**LOC100803099 – La protein 1, Glycine max**

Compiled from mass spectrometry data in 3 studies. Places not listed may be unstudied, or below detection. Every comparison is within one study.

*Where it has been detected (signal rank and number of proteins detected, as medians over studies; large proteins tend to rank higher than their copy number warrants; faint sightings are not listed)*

- radicle — #1400 of 3100 (1 study)
- leaf — #3100 of 7200 (1 study)
- root — #3800 of 5500 (1 study)